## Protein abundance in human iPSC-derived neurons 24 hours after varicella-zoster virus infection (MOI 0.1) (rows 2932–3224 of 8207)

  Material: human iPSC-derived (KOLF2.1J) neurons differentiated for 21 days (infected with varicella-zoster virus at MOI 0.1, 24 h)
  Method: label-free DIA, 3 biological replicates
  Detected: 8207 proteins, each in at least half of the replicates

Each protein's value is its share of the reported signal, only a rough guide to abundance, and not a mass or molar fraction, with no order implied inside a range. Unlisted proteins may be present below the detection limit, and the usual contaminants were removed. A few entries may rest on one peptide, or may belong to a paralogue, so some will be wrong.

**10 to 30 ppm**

| gene name | protein |
| --- | --- |
| ABLIM2 | Actin-binding LIM protein 2 |
| ACTN2 | Alpha-actinin-2 |
| ACTR3B/ACTR3C | Actin-related protein 3B |
| ADNP | Activity-dependent neuroprotector homeobox protein |
| AKAP8L | A-kinase anchor protein 8-like |
| AKAP9 | A-kinase anchor protein 9 |
| ALAD | Delta-aminolevulinic acid dehydratase |
| ALDH1L1/ALDH1L2 | Cytosolic 10-formyltetrahydrofolate dehydrogenase |
| ANKHD1/ANKRD17 | Ankyrin repeat and KH domain-containing protein 1 |
| ANKRD13A | Ankyrin repeat domain-containing protein 13A |
| ANKRD50 | Ankyrin repeat domain-containing protein 50 |
| ANKZF1 | tRNA endonuclease ANKZF1 |
| ARMC9 | LisH domain-containing protein ARMC9 |
| ASRGL1 | Isoaspartyl peptidase/L-asparaginase |
| B4GAT1 | Beta-1,4-glucuronyltransferase 1 |
| BABAM1 | BRISC and BRCA1-A complex member 1 |
| BAZ1B | Tyrosine-protein kinase BAZ1B |
| BDH1 | D-beta-hydroxybutyrate dehydrogenase, mitochondrial |
| BMERB1 | bMERB domain-containing protein 1 |
| C2CD2L | Phospholipid transfer protein C2CD2L |
| CAMLG | Guided entry of tail-anchored proteins factor CAMLG |
| CARMIL3 | Capping protein, Arp2/3 and myosin-I linker protein 3 |
| CCDC51 | Mitochondrial potassium channel |
| CCDC88A | Girdin |
| CDH13 | Cadherin-13 |
| CEP97 | Centrosomal protein of 97 kDa |
| CERS1 | Ceramide synthase 1 |
| CHCHD6 | MICOS complex subunit MIC25 |
| CLNS1A | Methylosome subunit pICln |
| CLPX | ATP-dependent clpX-like chaperone, mitochondrial |
| CLTB | Clathrin light chain B |
| CNNM2 | Metal transporter CNNM2 |
| CNOT3 | CCR4-NOT transcription complex subunit 3 |
| CNR1 | Cannabinoid receptor 1 |
| CNTN5 | Contactin-5 |
| COL6A1 | Collagen alpha-1(VI) chain |
| CPSF1 | Cleavage and polyadenylation specificity factor subunit 1 |
| CPSF3 | Cleavage and polyadenylation specificity factor subunit 3 |
| CRYZL1 | Quinone oxidoreductase-like protein 1 |
| CYFIP1 | Cytoplasmic FMR1-interacting protein 1 |
| DDHD2 | Triacylglycerol hydrolase DDHD2 |
| DES | Desmin |
| DGKE | Diacylglycerol kinase epsilon |
| DHTKD1 | 2-oxoadipate dehydrogenase complex component E1 |
| DHX29 | ATP-dependent RNA helicase DHX29 |
| DISP2 | Protein dispatched homolog 2 |
| DNAJC7 | DnaJ homolog subfamily C member 7 |
| DNAJC9 | DnaJ homolog subfamily C member 9 |
| DNER | Delta and Notch-like epidermal growth factor-related receptor |
| DPP7 | Dipeptidyl peptidase 2 |
| DRG2 | Developmentally-regulated GTP-binding protein 2 |
| DTNA | Dystrobrevin alpha |
| DUSP12 | Dual specificity protein phosphatase 12 |
| DYNLT3 | Dynein light chain Tctex-type 3 |
| EFL1 | Elongation factor-like GTPase 1 |
| EGLN1 | Egl nine homolog 1 |
| EIPR1 | EARP and GARP complex-interacting protein 1 |
| EPHB1 | Ephrin type-B receptor 1 |
| EPN2 | Epsin-2 |
| EVI5L | EVI5-like protein |
| EXD2 | Exonuclease 3'-5' domain-containing protein 2 |
| FAM50A | Protein FAM50A |
| FBXL16 | F-box/LRR-repeat protein 16 |
| FBXO7 | F-box only protein 7 |
| FHIP2A | FHF complex subunit HOOK interacting protein 2A |
| FLNA | Filamin-A |
| FMC1 | Protein FMC1 homolog |
| GAK | Cyclin-G-associated kinase |
| GGT7 | Glutathione hydrolase 7 |
| GIPC1/GIPC3 | PDZ domain-containing protein GIPC1 |
| GLDC | Glycine dehydrogenase (decarboxylating), mitochondrial |
| GLYR1 | Cytokine-like nuclear factor N-PAC |
| GMIP | GEM-interacting protein |
| GNG3 | Guanine nucleotide-binding protein G(I)/G(S)/G(O) subunit gamma-3 |
| GOLGA7/GOLGA7B | Golgin subfamily A member 7 |
| GOLGA7B | Golgin subfamily A member 7B |
| GOLPH3 | Golgi phosphoprotein 3 |
| GPC1 | Glypican-1 |
| GPC6 | Glypican-6 |
| GUCY1B1 | Guanylate cyclase soluble subunit beta-1 |
| GYG1 | Glycogenin-1 |
| GYG2 | Glycogenin-2 |
| HAX1 | HCLS1-associated protein X-1 |
| HCN3/HCN1/HCN4 | Potassium/sodium hyperpolarization-activated cyclic nucleotide-gated channel 3 |
| HEBP2 | Heme-binding protein 2 |
| HERC1 | Probable E3 ubiquitin-protein ligase HERC1 |
| HIKESHI | Protein Hikeshi |
| HMG20A | High mobility group protein 20A |
| HOMER1 | Homer protein homolog 1 |
| HYCC2 | Hyccin 2 |
| ILK | Scaffold protein ILK |
| ISL1 | Insulin gene enhancer protein ISL-1 |
| ITGA3 | Integrin alpha-3 |
| ITM2C | Integral membrane protein 2C |
| JMJD6 | Bifunctional arginine demethylase and lysyl-hydroxylase JMJD6 |
| JMJD7 | Bifunctional peptidase and (3S)-lysyl hydroxylase JMJD7 |
| KBTBD6/KBTBD7 | Kelch repeat and BTB domain-containing protein 6 |
| KCMF1 | E3 ubiquitin-protein ligase KCMF1 |
| KCTD12 | BTB/POZ domain-containing protein KCTD12 |
| KDELR1 | ER lumen protein-retaining receptor 1 |
| KDELR2 | ER lumen protein-retaining receptor 2 |
| KDSR | 3-ketodihydrosphingosine reductase |
| KHDRBS3 | KH domain-containing, RNA-binding, signal transduction-associated protein 3 |
| KIFBP | KIF-binding protein |
| KLHL42 | Kelch-like protein 42 |
| KLHL9/KLHL13 | Kelch-like protein 9 |
| LDB1 | LIM domain-binding protein 1 |
| LIPA | Lysosomal acid lipase/cholesteryl ester hydrolase |
| LPCAT4 | Lysophospholipid acyltransferase LPCAT4 |
| LPGAT1 | Acyl-CoA:lysophosphatidylglycerol acyltransferase 1 |
| LSM1 | U6 snRNA-associated Sm-like protein LSm1 |
| LYRM7 | Complex III assembly factor LYRM7 |
| M6PR | Cation-dependent mannose-6-phosphate receptor |
| MAGED4 | Melanoma-associated antigen D4 |
| MAP2K7 | Dual specificity mitogen-activated protein kinase kinase 7 |
| MAP7D3 | MAP7 domain-containing protein 3 |
| MCU | Calcium uniporter protein, mitochondrial |
| MECR | Enoyl-[acyl-carrier-protein] reductase, mitochondrial |
| MEST | Mesoderm-specific transcript homolog protein |
| METTL14 | N(6)-adenosine-methyltransferase non-catalytic subunit METTL14 |
| METTL9 | Protein-L-histidine N-pros-methyltransferase |
| Mgu | Uroporphyrinogen-III synthase |
| MICAL3 | [F-actin]-monooxygenase MICAL3 |
| MICALL1 | MICAL-like protein 1 |
| MORC2 | ATPase MORC2 |
| MPI | Mannose-6-phosphate isomerase |
| MPPED2 | Metallophosphoesterase MPPED2 |
| MROH1 | Maestro heat-like repeat-containing protein family member 1 |
| MRPL14 | Large ribosomal subunit protein uL14m |
| MRPL28 | Large ribosomal subunit protein bL28m |
| MRPL54 | Large ribosomal subunit protein mL54 |
| MRPS15 | Small ribosomal subunit protein uS15m |
| MRPS30 | Large ribosomal subunit protein mL65 |
| MRPS35 | Small ribosomal subunit protein mS35 |
| MRPS6 | Small ribosomal subunit protein bS6m |
| MRTO4 | mRNA turnover protein 4 homolog |
| MSH6 | DNA mismatch repair protein Msh6 |
| MT-ND4 | NADH-ubiquinone oxidoreductase chain 4 |
| MTA1 | Metastasis-associated protein MTA1 |
| MTA2 | Metastasis-associated protein MTA2 |
| MTX1 | Metaxin-1 |
| NAA25 | N-alpha-acetyltransferase 25, NatB auxiliary subunit |
| NAA30 | N-alpha-acetyltransferase 30 |
| NAA35 | N-alpha-acetyltransferase 35, NatC auxiliary subunit |
| NAGA | Alpha-N-acetylgalactosaminidase |
| NAP1L5 | Nucleosome assembly protein 1-like 5 |
| NCS1 | Neuronal calcium sensor 1 |
| NCSTN | Nicastrin |
| NDN | Necdin |
| NDUFS6 | NADH dehydrogenase [ubiquinone] iron-sulfur protein 6, mitochondrial |
| NEMF | Ribosome quality control complex subunit NEMF |
| NGLY1 | Peptide-N(4)-(N-acetyl-beta-glucosaminyl)asparagine amidase |
| NLGN3 | Neuroligin-3 |
| NOL9 | Polynucleotide 5'-hydroxyl-kinase NOL9 |
| NRM | Nurim |
| NT5C | 5'(3')-deoxyribonucleotidase, cytosolic type |
| NT5DC1 | 5'-nucleotidase domain-containing protein 1 |
| NTNG2 | Netrin-G2 |
| NUDT14 | Uridine diphosphate glucose pyrophosphatase NUDT14 |
| NUDT19 | Acyl-coenzyme A diphosphatase NUDT19 |
| NUP107 | Nuclear pore complex protein Nup107 |
| NUP54 | Nucleoporin p54 |
| NUP98 | Nuclear pore complex protein Nup98-Nup96 |
| OGFR | Opioid growth factor receptor |
| OPCML | Opioid-binding protein/cell adhesion molecule |
| OPTN | Optineurin |
| OSBP2 | Oxysterol-binding protein 2 |
| PAK5/PAK4 | Serine/threonine-protein kinase PAK 5 |
| PAM | Peptidyl-glycine alpha-amidating monooxygenase |
| PANK1 | Pantothenate kinase 1 |
| PARD6B/PARD6G | Partitioning defective 6 homolog beta |
| PCYT1A | Choline-phosphate cytidylyltransferase A |
| PDCD10 | Programmed cell death protein 10 |
| PDCL | Phosducin-like protein |
| PDCL3 | Phosducin-like protein 3 |
| PELO | Protein pelota homolog |
| PGRMC2 | Membrane-associated progesterone receptor component 2 |
| PHF6 | PHD finger protein 6 |
| PIAS4 | E3 SUMO-protein ligase PIAS4 |
| PIK3C2B | Phosphatidylinositol 4-phosphate 3-kinase C2 domain-containing subunit beta |
| PIK3R1 | Phosphatidylinositol 3-kinase regulatory subunit alpha |
| PIP4K2C | Phosphatidylinositol 5-phosphate 4-kinase type-2 gamma |
| PIP4P1 | Type 1 phosphatidylinositol 4,5-bisphosphate 4-phosphatase |
| PITPNM2 | Membrane-associated phosphatidylinositol transfer protein 2 |
| PLPP6 | Polyisoprenoid diphosphate/phosphate phosphohydrolase PLPP6 |
| PLRG1 | Pleiotropic regulator 1 |
| POGLUT1 | Protein O-glucosyltransferase 1 |
| POLDIP3 | Polymerase delta-interacting protein 3 |
| POLR2A | DNA-directed RNA polymerase II subunit RPB1 |
| POLR2B | DNA-directed RNA polymerase II subunit RPB2 |
| POLR2E | DNA-directed RNA polymerases I, II, and III subunit RPABC1 |
| POMK | Protein O-mannose kinase |
| PPIG | Peptidyl-prolyl cis-trans isomerase G |
| PPM1L | Protein phosphatase 1L |
| PPP1R12A | Protein phosphatase 1 regulatory subunit 12A |
| PPP4C | Serine/threonine-protein phosphatase 4 catalytic subunit |
| PPP6R2 | Serine/threonine-protein phosphatase 6 regulatory subunit 2 |
| PRKAA2 | 5'-AMP-activated protein kinase catalytic subunit alpha-2 |
| PRPF3 | U4/U6 small nuclear ribonucleoprotein Prp3 |
| PRPF38B | Pre-mRNA-splicing factor 38B |
| PRPF4 | U4/U6 small nuclear ribonucleoprotein Prp4 |
| PRRC2A | Protein PRRC2A |
| PRRC2C | Protein PRRC2C |
| PRXL2B | Prostamide/prostaglandin F synthase |
| PSD3 | PH and SEC7 domain-containing protein 3 |
| PSMD9 | 26S proteasome non-ATPase regulatory subunit 9 |
| PTK7 | Inactive tyrosine-protein kinase 7 |
| PTMA | Prothymosin alpha |
| PTPRA | Receptor-type tyrosine-protein phosphatase alpha |
| PTPRG | Receptor-type tyrosine-protein phosphatase gamma |
| PUM1 | Pumilio homolog 1 |
| PURA | Transcriptional activator protein Pur-alpha |
| RABGEF1 | Rab5 GDP/GTP exchange factor |
| RANBP2/RGPD5/RGPD8 | E3 SUMO-protein ligase RanBP2 |
| RBM10/RBM5 | RNA-binding protein 10 |
| RBM26 | RNA-binding protein 26 |
| RBM5 | RNA-binding protein 5 |
| RBMXL1 | RNA binding motif protein, X-linked-like-1 |
| RDH13 | Retinol dehydrogenase 13 |
| RDH14 | Retinol dehydrogenase 14 |
| REXO2 | Oligoribonuclease, mitochondrial |
| RIMBP2 | RIMS-binding protein 2 |
| RIMS3 | Regulating synaptic membrane exocytosis protein 3 |
| ROCK2 | Rho-associated protein kinase 2 |
| RPA1 | Replication protein A 70 kDa DNA-binding subunit |
| RPRD1A | Regulation of nuclear pre-mRNA domain-containing protein 1A |
| RRP12 | RRP12-like protein |
| RUNDC3B | RUN domain-containing protein 3B |
| SART1 | U4/U6.U5 tri-snRNP-associated protein 1 |
| SCG3 | Secretogranin-3 |
| SDK1 | Protein sidekick-1 |
| SEC23B | Protein transport protein Sec23B |
| SEMA7A | Semaphorin-7A |
| SERPINI1 | Neuroserpin |
| SETD3 | Actin-histidine N-methyltransferase |
| SGPL1 | Sphingosine-1-phosphate lyase 1 |
| SH2B1 | SH2B adapter protein 1 |
| SHANK2 | SH3 and multiple ankyrin repeat domains protein 2 |
| SIPA1L2 | Signal-induced proliferation-associated 1-like protein 2 |
| SIRPB1/SIRPA | Signal-regulatory protein beta-1 isoform 3 |
| SKIC3 | Superkiller complex protein 3 |
| SLC25A14 | Brain mitochondrial carrier protein 1 |
| SLC35A4 | SLC35A4 upstream open reading frame protein |
| SLC39A10 | Zinc transporter ZIP10 |
| SLC39A6 | Zinc transporter ZIP6 |
| SLC39A7 | Zinc transporter SLC39A7 |
| SMARCE1 | SWI/SNF-related matrix-associated actin-dependent regulator of chromatin subfamily E member 1 |
| SMC1A | Structural maintenance of chromosomes protein 1A |
| SNX15 | Sorting nexin-15 |
| SNX17 | Sorting nexin-17 |
| SNX24/SNX22 | Sorting nexin-24 |
| SPIRE1 | Protein spire homolog 1 |
| SSBP3/SSBP2/SSBP4 | Single-stranded DNA-binding protein 3 |
| SYNRG | Synergin gamma |
| SYT3 | Synaptotagmin-3 |
| TAB1 | TGF-beta-activated kinase 1 and MAP3K7-binding protein 1 |
| TARS2 | Threonine--tRNA ligase, mitochondrial |
| TBPL1 | TATA box-binding protein-like 1 |
| TCEAL2 | Transcription elongation factor A protein-like 2 |
| TECTA | Alpha-tectorin |
| TFB1M | Dimethyladenosine transferase 1, mitochondrial |
| TGFBRAP1 | Transforming growth factor-beta receptor-associated protein 1 |
| THOP1 | Thimet oligopeptidase |
| THUMPD3 | tRNA (guanine(6)-N(2))-methyltransferase THUMP3 |
| TIGAR | Fructose-2,6-bisphosphatase TIGAR |
| TIMMDC1 | Complex I assembly factor TIMMDC1, mitochondrial |
| TLE1/TLE4 | Transducin-like enhancer protein 1 |
| TOMM20 | Mitochondrial import receptor subunit TOM20 homolog |
| TRAF6 | TNF receptor-associated factor 6 |
| TRAPPC6B | Trafficking protein particle complex subunit 6B |
| TRAPPC9 | Trafficking protein particle complex subunit 9 |
| TSPAN18 | Tetraspanin-18 |
| TTC9C | Tetratricopeptide repeat protein 9C |
| TUBGCP3 | Gamma-tubulin complex component 3 |
| TUSC2 | Tumor suppressor candidate 2 |
| UAP1 | UDP-N-acetylhexosamine pyrophosphorylase |
| UBE2D2 | Ubiquitin-conjugating enzyme E2 D2 |
| UBQLN4 | Ubiquilin-4 |
| ULK3 | Serine/threonine-protein kinase ULK3 |
| UNG | Uracil-DNA glycosylase |
| USP39 | Ubiquitin carboxyl-terminal hydrolase 39 |
| VASP | Vasodilator-stimulated phosphoprotein |
| VPS28 | Vacuolar protein sorting-associated protein 28 homolog |
| VPS52 | Vacuolar protein sorting-associated protein 52 homolog |
| WDFY1 | WD repeat and FYVE domain-containing protein 1 |
| WDR20 | WD repeat-containing protein 20 |
| WDR41 | WD repeat-containing protein 41 |
| WNK3 | Serine/threonine-protein kinase WNK3 |
| XXYLT1 | Xyloside xylosyltransferase 1 |
| YIF1A | Protein YIF1A |
| YIPF5 | Protein YIPF5 |
| YME1L1 | ATP-dependent zinc metalloprotease YME1L1 |
| ZYX | Zyxin |